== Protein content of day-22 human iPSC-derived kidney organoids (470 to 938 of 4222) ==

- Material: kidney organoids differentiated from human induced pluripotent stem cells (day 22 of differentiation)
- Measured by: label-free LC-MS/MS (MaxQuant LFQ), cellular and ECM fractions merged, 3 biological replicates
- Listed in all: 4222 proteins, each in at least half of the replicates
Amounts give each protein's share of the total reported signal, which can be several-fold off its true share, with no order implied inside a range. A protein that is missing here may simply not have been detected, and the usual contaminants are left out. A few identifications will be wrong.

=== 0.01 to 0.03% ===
- AAAS
- ACAT2
- ACTL6A
- ACTN1
- ACTR1A
- ACTR2
- ACTR3
- ADD1
- ADD3
- AIFM1
- AK2
- AKR1A1
- AKR1B1
- ALDH1A2
- ALDH2
- ALDH7A1
- ALDH9A1
- AMACR
- ANK3
- ANXA11
- AP2B1
- API5
- APMAP
- ARCN1
- ARL6IP5
- ARL8A
- ARPC2
- ARPC4
- ASS1
- ATAD3A
- ATP2A2
- ATP5MG
- ATP5MK
- ATP5PB
- ATP6V1A
- B4E106 (Monocarboxylate transporter 1)
- B7Z8Y3 (Double-stranded RNA-specific adenosine deaminase)
- BAZ1B
- BCAP31
- BCLAF1
- BDH2
- BGN
- BHMT
- BIN1
- BTF3L4
- BUB3
- C11orf54
- CA2
- CALB1
- CALD1
- CAMK2D
- CAPN1
- CAPNS1
- CAPZA1
- CARHSP1
- CBR1
- CCAR2
- CCDC6
- CCT3
- CCT4
- CCT5
- CCT7
- CDC42
- CERS2
- CGNL1
- CHCHD2/CHCHD2P9
- CISD1
- CISD2
- CNBP
- CNN2
- CNN3
- CNPY2
- COL5A1
- COL5A2
- COL6A1
- COL6A2
- COPB1
- COPB2
- COPE
- COPG1
- COX4I1
- COX6B1
- COX6C
- CPSF6
- CPSF7
- CPXM1
- CRIP2
- CRMP1
- CROCC
- CS
- CSNK2A1/CSNK2A3
- CTBP1
- CTNNB1
- CYB5B
- CYC1
- CYCS
- DARS1
- DBN1
- DDAH1
- DDAH2
- DDN
- DDX54
- DDX6
- DECR1
- DEK
- DHRS7
- DHX15
- DKFZp686M0430
- DLAT
- DLST
- DNM2
- DNMT3A
- DNPH1
- DOCK7
- DPP4
- DSP
- DSTN
- DYNC1H1
- DYNLL2
- EDF1
- EEF1E1
- EFNB1
- EHD1
- EIF1/EIF1B
- EIF2B3
- EIF2S1
- EIF3A
- EIF3B
- EIF3C/EIF3CL
- EIF3D
- EIF3F
- EIF3H
- EIF3I
- EIF3M
- EIF4A3
- EIF4H
- EIF6
- ELOB
- ELOC
- ENPEP
- EPHX1
- EPRS1
- ERP44
- ESD
- ETFA
- ETFB
- FABP5
- FAH
- FAM162A
- FARP1
- FBLL1
- FBN2
- FDPS
- FH
- FKBP10
- FKBP1A
- FKBP2
- FKBP4
- FLNB
- FLOT2
- FLRT3
- FUBP1
- FUBP3
- FYTTD1
- G3BP1
- GAPD
- GATM
- GGH
- GLG1
- GLO1
- GLOD4
- GLUD1
- GLYR1
- GNB1
- GNB2
- GRHPR
- GSTM2
- GSTM3
- GTF2I
- HACD3
- HADH
- HADHB
- HDAC2
- HDGFL2
- HDGFL3
- HDLBP
- HIBCH
- HMGB3
- HMGN4
- HNRNPF
- HNRNPLL
- HNRNPUL1
- HSD17B12
- HSD17B4
- HSDL2
- HSPA12A
- HSPA4
- HSPG2
- HYOU1
- I1SRC5 (UBE2L3/KRAS fusion protein)
- IARS1
- IDH1
- IFITM3
- IGFBP7
- IMMT
- IMPDH2
- IQGAP1
- ISYNA1
- JUP
- KDELR1/KDELR2
- KHDRBS1
- KIF5B
- KIRREL1
- KTN1
- LAMB1
- LAMB2
- LAMP1
- LAMP2
- LAP3
- LASP1
- LRP2
- LRPPRC
- LSM4
- LSM8
- LYPLA2
- MAGI2
- MAPK1
- MAPRE1
- MARS1
- MAT2A
- MBOAT7
- MECP2
- MED24
- MGST3
- MKI67
- MLEC
- MME
- MOGS
- MOXD1
- MRPL22
- MT1G
- MTCH2
- MTHFD1
- MYADM
- MYL6
- MYL9
- NANS
- NARS1
- NASP
- NDRG1
- NDUFA4
- NDUFB10
- NDUFS1
- NDUFS3
- NDUFS4
- NES
- NID1
- NID2
- NNT
- NPEPPS
- NPTN
- NUDC
- NUP210
- NUTF2
- OTUB1
- PAFAH1B3
- PAICS
- PCCA
- PCMT1
- PCNA
- PCYOX1
- PDCD4
- PDCD6
- PDCD6IP
- PDHA1
- PDHB
- PDLIM2
- PDLIM5
- PFKM
- PFN2
- PGRMC2
- PLD3
- PLIN3
- PLOD1
- PLOD2
- POGZ
- POLR2E
- PON2
- PPIL1
- PPP1CB
- PPP1R7
- PPP2CA
- PPP6R3
- PRDX4
- PRMT1
- PRPF19
- PRPSAP2
- PRXL2A
- PSAT1
- PSMA1
- PSMA3
- PSMA4
- PSMA7
- PSMB1
- PSMB2
- PSMB3
- PSMB4
- PSMB5
- PSMB6
- PSMC2
- PSMC3
- PSMC6
- PSMD1
- PSMD13
- PSMD2
- PSMD6
- PSPC1
- PTGR1
- PTK7
- PTPRO
- PUF60
- QARS1
- RAB2A
- RAC1/RAC2
- RAD23B
- RANBP1
- RAP1B/RAP1BL
- RBBP4
- RBBP7
- RBM39
- RBM8A
- RCC2
- RCN1
- RCN2
- RDX
- RECQL
- REEP5
- RELA
- RNH1
- RO60
- RPA1
- RPL13A
- RPL15
- RPL21
- RPL28
- RPL35A
- RPL38
- RPLP1
- RPS11
- RPS15
- RPS21
- RPS24
- RPS27
- RPS7
- RRBP1
- RSF1
- RTN3
- RUVBL2
- SAE1
- SAP18
- SAR1A
- SARNP
- SARS1
- SCARB2
- SCP2
- SDHA
- SEC13
- SEC22B
- SEC23A
- SEC31A
- SEC61A1
- SEC61B
- SF1
- SF3A1
- SF3A3
- SF3B1
- SF3B2
- SFXN1
- SH3BGRL
- SHMT2
- SLC25A1
- SLC25A11
- SLC25A13
- SLC25A4
- SLC25A6
- SLC2A1
- SLTM
- SMC3
- SND1
- SNRNP200
- SNRNP40
- SNRPA
- SNRPC
- SNRPG/SNRPGP15
- SOD2
- SON
- SPARC
- SPCS3
- SPTBN4
- SRP72
- SRRM1
- SSB
- SSBP1
- SSR4
- STIP1
- STRAP
- STT3A
- STT3B
- SUCLA2
- SUCLG1
- SUCLG2
- SUGP2
- SULT1A1/SULT1A2/SULT1A3/…
- SURF4
- TAGLN2
- TARDBP
- TCP1
- TECR
- TFG
- TGM2
- THRAP3
- THY1
- TICAM2/TMED7
- TM9SF4
- TMED2
- TMED9
- TMEM205
- TMOD3
- TOLLIP
- TP53BP1
- TPM1
- TPM2
- TPPP3
- TRA2A
- TSN
- TSNAX
- TST
- TUBAL3
- TUBB6
- TUBB8
- TXLNA
- TXNDC5
- TXNL1
- U2AF2
- UBA2
- UBE2I
- UBE2L3/UBE2L5
- UBE2N/UBE2NL
- UBE2V2
- UCHL1
- UGDH
- UGGT1
- UGT3A1
- UPF1
- UQCRFS1/UQCRFS1P1
- USP48
- VAMP3
- VAPA
- VAT1
- VCL
- VDAC3
- VIL1
- VPS18
- VPS35
- XPO1
- YWHAH
- ZNF207
- ZNF326
- ZNF512